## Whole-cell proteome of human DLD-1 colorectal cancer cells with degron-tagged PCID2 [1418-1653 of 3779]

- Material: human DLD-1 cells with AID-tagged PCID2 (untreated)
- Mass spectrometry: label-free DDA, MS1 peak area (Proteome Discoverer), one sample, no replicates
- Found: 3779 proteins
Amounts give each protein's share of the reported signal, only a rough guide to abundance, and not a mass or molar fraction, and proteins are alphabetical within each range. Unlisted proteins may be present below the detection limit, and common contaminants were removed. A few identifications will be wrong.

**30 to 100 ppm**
AAK1 (AP2-associated protein kinase 1) [Q2M2I8]; AASDHPPT (L-aminoadipate-semialdehyde dehydrogenase-phosphopantetheinyl transferase) [Q9NRN7]; ABCF2 (ATP-binding cassette sub-family F member 2) [Q9UG63]; ABHD10 (Palmitoyl-protein thioesterase ABHD10, mitochondrial) [Q9NUJ1]; ACBD5 (Acyl-CoA-binding domain-containing protein 5) [Q5T8D3]; ACTBL2 (Beta-actin-like protein 2) [Q562R1]; AHCYL1 (S-adenosylhomocysteine hydrolase-like protein 1) [O43865]; AK1 (Adenylate kinase isoenzyme 1) [P00568]; ALDH3A1 (Aldehyde dehydrogenase, dimeric NADP-preferring) [P30838]; ALDH5A1 (Succinate-semialdehyde dehydrogenase, mitochondrial) [P51649]; ANAPC7 (Anaphase-promoting complex subunit 7) [Q9UJX3]; AP2S1 (AP-2 complex subunit sigma) [P53680]; AP3B1 (AP-3 complex subunit beta-1) [O00203]; APOL2 (Apolipoprotein L2) [Q9BQE5]; ARF1 (ADP-ribosylation factor 1) [P84077]; ARHGAP18 (Rho GTPase-activating protein 18) [Q8N392]; ASAH1 (Acid ceramidase) [Q13510]; ATAD1 (Outer mitochondrial transmembrane helix translocase) [Q8NBU5]; ATL3 (Atlastin-3) [Q6DD88]; ATP2C1 (Calcium-transporting ATPase type 2C member 1) [P98194]; ATP6V1E1 (V-type proton ATPase subunit E 1) [P36543]; ATP6V1G1 (V-type proton ATPase subunit G 1) [O75348].
ATP6V1H (V-type proton ATPase subunit H) [Q9UI12]; BCAS2 (Pre-mRNA-splicing factor SPF27) [O75934]; BLVRA (Biliverdin reductase A) [P53004]; BYSL (Bystin) [Q13895]; CD2BP2 (CD2 antigen cytoplasmic tail-binding protein 2) [O95400]; CD99 (CD99 antigen) [P14209]; CDC5L (Cell division cycle 5-like protein) [Q99459]; CDCP1 (CUB domain-containing protein 1) [Q9H5V8]; CDKN2AIP (CDKN2A-interacting protein) [Q9NXV6]; CHMP4B (Charged multivesicular body protein 4b) [Q9H444]; CIAO1 (Probable cytosolic iron-sulfur protein assembly protein CIAO1) [O76071]; CIAPIN1 (Anamorsin) [Q6FI81]; CLNS1A (Methylosome subunit pICln) [P54105]; COA4 (Cytochrome c oxidase assembly factor 4 homolog, mitochondrial) [Q9NYJ1]; COPG2 (Coatomer subunit gamma-2) [Q9UBF2]; COX7A2 (Cytochrome c oxidase subunit 7A2, mitochondrial) [P14406]; CPSF2 (Cleavage and polyadenylation specificity factor subunit 2) [Q9P2I0]; CPSF7 (Cleavage and polyadenylation specificity factor subunit 7) [Q8N684]; CPT2 (Carnitine O-palmitoyltransferase 2, mitochondrial) [P23786]; CRK (Adapter molecule crk) [P46108]; CRYBG2 (Beta/gamma crystallin domain-containing protein 2) [Q8N1P7]; CTSL (Procathepsin L) [P07711].
CUL4B (Cullin-4B) [Q13620]; CYBA (Cytochrome b-245 light chain) [P13498]; CYFIP1 (Cytoplasmic FMR1-interacting protein 1) [Q7L576]; CYP51A1 (Lanosterol 14-alpha demethylase) [Q16850]; CYRIB (CYFIP-related Rac1 interactor B) [Q9NUQ9]; DAD1 (Dolichyl-diphosphooligosaccharide--protein glycosyltransferase subunit DAD1) [P61803]; DAP3 (Small ribosomal subunit protein mS29) [P51398]; DCK (Deoxycytidine kinase) [P27707]; DCPS (m7GpppX diphosphatase) [Q96C86]; DDRGK1 (DDRGK domain-containing protein 1) [Q96HY6]; DDX27 (Probable ATP-dependent RNA helicase DDX27) [Q96GQ7]; DDX47 (Probable ATP-dependent RNA helicase DDX47) [Q9H0S4]; DFFA (DNA fragmentation factor subunit alpha) [O00273]; DHFR (Dihydrofolate reductase) [P00374]; DNAJC10 (DnaJ homolog subfamily C member 10) [Q8IXB1]; DNAJC3 (DnaJ homolog subfamily C member 3) [Q13217]; DPM1 (Dolichol-phosphate mannosyltransferase subunit 1) [O60762]; DYNC1LI2 (Cytoplasmic dynein 1 light intermediate chain 2) [O43237]; ECHDC1 (Ethylmalonyl-CoA decarboxylase) [Q9NTX5]; EDC3 (Enhancer of mRNA-decapping protein 3) [Q96F86]; EHD1 (EH domain-containing protein 1) [Q9H4M9]; EHD4 (EH domain-containing protein 4) [Q9H223].
EIF2B1 (Translation initiation factor eIF2B subunit alpha) [Q14232]; EIF2B5 (Translation initiation factor eIF2B subunit epsilon) [Q13144]; EIF4EBP1 (Eukaryotic translation initiation factor 4E-binding protein 1) [Q13541]; EMP2 (Epithelial membrane protein 2) [P54851]; ENDOD1 (Endonuclease domain-containing 1 protein) [O94919]; EPDR1 (Mammalian ependymin-related protein 1) [Q9UM22]; ERLIN2 (Erlin-2) [O94905]; EXOSC2 (Exosome complex component RRP4) [Q13868]; EXOSC5 (Exosome complex component RRP46) [Q9NQT4]; FAM3C (Protein FAM3C) [Q92520]; FAM50A (Protein FAM50A) [Q14320]; FAM98A (Protein FAM98A) [Q8NCA5]; FLOT1 (Flotillin-1) [O75955]; FTH1 (Ferritin heavy chain) [P02794]; GALNT7 (N-acetylgalactosaminyltransferase 7) [Q86SF2]; GHITM (Growth hormone-inducible transmembrane protein) [Q9H3K2]; GLRX (Glutaredoxin-1) [P35754]; GMPPA (Mannose-1-phosphate guanylyltransferase regulatory subunit alpha) [Q96IJ6]; GNAI2 (Guanine nucleotide-binding protein G(i) subunit alpha-2) [P04899]; GNE (Bifunctional UDP-N-acetylglucosamine 2-epimerase/N-acetylmannosamine kinase) [Q9Y223]; GNG12 (Guanine nucleotide-binding protein G(I)/G(S)/G(O) subunit gamma-12) [Q9UBI6]; GNS (N-acetylglucosamine-6-sulfatase) [P15586].
GPD2 (Glycerol-3-phosphate dehydrogenase, mitochondrial) [P43304]; GSPT2 (Eukaryotic peptide chain release factor GTP-binding subunit ERF3B) [Q8IYD1]; GTF2F1 (General transcription factor IIF subunit 1) [P35269]; GTPBP4 (GTP-binding protein 4) [Q9BZE4]; HACD3 (Very-long-chain (3R)-3-hydroxyacyl-CoA dehydratase 3) [Q9P035]; HBS1L (HBS1-like protein) [Q9Y450]; HDAC1 (Histone deacetylase 1) [Q13547]; HEBP1 (Heme-binding protein 1) [Q9NRV9]; HIBADH (3-hydroxyisobutyrate dehydrogenase, mitochondrial) [P31937]; HMBS (Porphobilinogen deaminase) [P08397]; HNRNPLL (Heterogeneous nuclear ribonucleoprotein L-like) [Q8WVV9]; HSPA4L (Heat shock 70 kDa protein 4L) [O95757]; HTATIP2 (Protein HTATIP2) [Q9BUP3]; HTATSF1 (17S U2 SnRNP complex component HTATSF1) [O43719]; HYPK (Huntingtin-interacting protein K) [Q9NX55]; IDE (Insulin-degrading enzyme) [P14735]; IGF2BP2 (Insulin-like growth factor 2 mRNA-binding protein 2) [Q9Y6M1]; IGF2BP3 (Insulin-like growth factor 2 mRNA-binding protein 3) [O00425]; IL18 (Interleukin-18) [Q14116]; IPO9 (Importin-9) [Q96P70]; ISOC1 (Isochorismatase domain-containing protein 1) [Q96CN7]; ITGB5 (Integrin beta-5) [P18084].
KPNA1 (Importin subunit alpha-5) [P52294]; KPNA6 (Importin subunit alpha-7) [O60684]; KYAT3 (Kynurenine--oxoglutarate transaminase 3) [Q6YP21]; LEMD3 (Inner nuclear membrane protein Man1) [Q9Y2U8]; LSM4 (U6 snRNA-associated Sm-like protein LSm4) [Q9Y4Z0]; MAK16 (Protein MAK16 homolog) [Q9BXY0]; MBNL1 (Muscleblind-like protein 1) [Q9NR56]; MBOAT7 (Membrane-bound acylglycerophosphatidylinositol O-acyltransferase MBOAT7) [Q96N66]; MCMBP (Mini-chromosome maintenance complex-binding protein) [Q9BTE3]; MGST3 (Glutathione S-transferase 3, mitochondrial) [O14880]; MMS19 (MMS19 nucleotide excision repair protein homolog) [Q96T76]; MMUT (Methylmalonyl-CoA mutase, mitochondrial) [P22033]; MRPL39 (Large ribosomal subunit protein mL39) [Q9NYK5]; MT2A (Metallothionein-2) [P02795]; MYH14 (Myosin-14) [Q7Z406]; MYO1D (Unconventional myosin-Id) [O94832]; NCOA5 (Nuclear receptor coactivator 5) [Q9HCD5]; NDUFA13 (NADH dehydrogenase [ubiquinone] 1 alpha subcomplex subunit 13) [Q9P0J0]; NDUFAF2 (NADH dehydrogenase [ubiquinone] 1 alpha subcomplex assembly factor 2) [Q8N183]; NDUFB6 (NADH dehydrogenase [ubiquinone] 1 beta subcomplex subunit 6) [O95139]; NDUFS8 (NADH dehydrogenase [ubiquinone] iron-sulfur protein 8, mitochondrial) [O00217]; NIF3L1 (NIF3-like protein 1) [Q9GZT8].
NIFK (MKI67 FHA domain-interacting nucleolar phosphoprotein) [Q9BYG3]; NIP7 (60S ribosome subunit biogenesis protein NIP7 homolog) [Q9Y221]; NIT2 (Omega-amidase NIT2) [Q9NQR4]; NMD3 (60S ribosomal export protein NMD3) [Q96D46]; NOL6 (Nucleolar protein 6) [Q9H6R4]; NOP10 (H/ACA ribonucleoprotein complex subunit 3) [Q9NPE3]; NSA2 (Ribosome biogenesis protein NSA2 homolog) [O95478]; NTMT1 (N-terminal Xaa-Pro-Lys N-methyltransferase 1) [Q9BV86]; NUCKS1 (Nuclear ubiquitous casein and cyclin-dependent kinase substrate 1) [Q9H1E3]; NUP214 (Nuclear pore complex protein Nup214) [P35658]; NUP62 (Nuclear pore glycoprotein p62) [P37198]; NUP88 (Nuclear pore complex protein Nup88) [Q99567]; OCLN (Occludin) [Q16625]; PACSIN2 (Protein kinase C and casein kinase substrate in neurons protein 2) [Q9UNF0]; PBK (Lymphokine-activated killer T-cell-originated protein kinase) [Q96KB5]; PCNP (PEST proteolytic signal-containing nuclear protein) [Q8WW12]; PDS5A (Sister chromatid cohesion protein PDS5 homolog A) [Q29RF7]; PDXDC1 (Pyridoxal-dependent decarboxylase domain-containing protein 1) [Q6P996]; PHF5A (PHD finger-like domain-containing protein 5A) [Q7RTV0]; POGLUT3 (Protein O-glucosyltransferase 3) [Q7Z4H8]; POLD1 (DNA polymerase delta catalytic subunit) [P28340]; POLE3 (DNA polymerase epsilon subunit 3) [Q9NRF9].
POLR2C (DNA-directed RNA polymerase II subunit RPB3) [P19387]; POLR2E (DNA-directed RNA polymerases I, II, and III subunit RPABC1) [P19388]; PON2 (Serum paraoxonase/arylesterase 2) [Q15165]; POTEKP (Putative beta-actin-like protein 3) [Q9BYX7]; PPP1R12A (Protein phosphatase 1 regulatory subunit 12A) [O14974]; PPP4C (Serine/threonine-protein phosphatase 4 catalytic subunit) [P60510]; PREP (Prolyl endopeptidase) [P48147]; PRPF31 (U4/U6 small nuclear ribonucleoprotein Prp31) [Q8WWY3]; PRPSAP2 (Phosphoribosyl pyrophosphate synthase-associated protein 2) [O60256]; PTBP3 (Polypyrimidine tract-binding protein 3) [O95758]; PTGES2 (Prostaglandin E synthase 2) [Q9H7Z7]; PTPN23 (Tyrosine-protein phosphatase non-receptor type 23) [Q9H3S7]; PXN (Paxillin) [P49023]; QDPR (Dihydropteridine reductase) [P09417]; RAB27B (Ras-related protein Rab-27B) [O00194]; RAB3GAP1 (Rab3 GTPase-activating protein catalytic subunit) [Q15042]; RAB5A (Ras-related protein Rab-5A) [P20339]; RAB8A (Ras-related protein Rab-8A) [P61006]; RAC1 (Ras-related C3 botulinum toxin substrate 1) [P63000]; RAD23B (UV excision repair protein RAD23 homolog B) [P54727]; RBM10 (RNA-binding protein 10) [P98175]; RBM47 (RNA-binding protein 47) [A0AV96].
RCC1 (Regulator of chromosome condensation) [P18754]; RFC5 (Replication factor C subunit 5) [P40937]; RIC8A (Chaperone Ric-8A) [Q9NPQ8]; RPAP3 (RNA polymerase II-associated protein 3) [Q9H6T3]; RRP12 (RRP12-like protein) [Q5JTH9]; RSRC2 (Arginine/serine-rich coiled-coil protein 2) [Q7L4I2]; RSU1 (Ras suppressor protein 1) [Q15404]; RTKN (Rhotekin) [Q9BST9]; SAMM50 (Sorting and assembly machinery component 50 homolog) [Q9Y512]; SCAMP2 (Secretory carrier-associated membrane protein 2) [O15127]; SCAMP3 (Secretory carrier-associated membrane protein 3) [O14828]; SCCPDH (Saccharopine dehydrogenase-like oxidoreductase) [Q8NBX0]; SCD (Stearoyl-CoA desaturase) [O00767]; SDCBP (Syntenin-1) [O00560]; SDF2L1 (Stromal cell-derived factor 2-like protein 1) [Q9HCN8]; SEC13 (Protein SEC13 homolog) [P55735]; SEC24C (Protein transport protein Sec24C) [P53992]; SEC63 (Translocation protein SEC63 homolog) [Q9UGP8]; SEPHS1 (Selenide, water dikinase 1) [P49903]; SERPINB6 (Serpin B6) [P35237]; SF3B4 (Splicing factor 3B subunit 4) [Q15427]; SLC25A11 (Mitochondrial 2-oxoglutarate/malate carrier protein) [Q02978].
SLC27A2 (Long-chain fatty acid transport protein 2) [O14975]; SMAP (Small acidic protein) [O00193]; SMARCE1 (SWI/SNF-related matrix-associated actin-dependent regulator of chromatin subfamily E member 1) [Q969G3]; SPTLC1 (Serine palmitoyltransferase 1) [O15269]; ST14 (Suppressor of tumorigenicity 14 protein) [Q9Y5Y6]; SUMF2 (Inactive C-alpha-formylglycine-generating enzyme 2) [Q8NBJ7]; SUMO1 (Small ubiquitin-related modifier 1) [P63165]; SUPT4H1 (Transcription elongation factor SPT4) [P63272]; SURF4 (Surfeit locus protein 4) [O15260]; TACSTD2 (Tumor-associated calcium signal transducer 2) [P09758]; TCERG1 (Transcription elongation regulator 1) [O14776]; THOC2 (THO complex subunit 2) [Q8NI27]; TIA1 (Cytotoxic granule associated RNA binding protein TIA1) [P31483]; TIGAR (Fructose-2,6-bisphosphatase TIGAR) [Q9NQ88]; TIMM44 (Mitochondrial import inner membrane translocase subunit TIM44) [O43615]; TIMM50 (Mitochondrial import inner membrane translocase subunit TIM50) [Q3ZCQ8]; TM9SF2 (Transmembrane 9 superfamily member 2) [Q99805]; TMCO1 (Calcium load-activated calcium channel) [Q9UM00]; TMED2 (Transmembrane emp24 domain-containing protein 2) [Q15363]; TNKS1BP1 (182 kDa tankyrase-1-binding protein) [Q9C0C2]; TRAPPC3 (Trafficking protein particle complex subunit 3) [O43617]; TSPAN8 (Tetraspanin-8) [P19075].
TSR1 (Pre-rRNA-processing protein TSR1 homolog) [Q2NL82]; TSTD1 (Thiosulfate:glutathione sulfurtransferase) [Q8NFU3]; TYMS (Thymidylate synthase) [P04818]; UBA5 (Ubiquitin-like modifier-activating enzyme 5) [Q9GZZ9]; UNC119 (Protein unc-119 homolog A) [Q13432]; UNC13D (Protein unc-13 homolog D) [Q70J99]; UQCRQ (Cytochrome b-c1 complex subunit 8) [O14949]; USP39 (Ubiquitin carboxyl-terminal hydrolase 39) [Q53GS9]; USP47 (Ubiquitin carboxyl-terminal hydrolase 47) [Q96K76]; UTP4 (U3 small nucleolar RNA-associated protein 4 homolog) [Q969X6]; WBP11 (WW domain-binding protein 11) [Q9Y2W2]; WDR3 (WD repeat-containing protein 3) [Q9UNX4]; WDR36 (WD repeat-containing protein 36) [Q8NI36]; WDR82 (WD repeat-containing protein 82) [Q6UXN9]; WFS1 (Wolframin) [O76024]; ZC3H15 (Zinc finger CCCH domain-containing protein 15) [Q8WU90].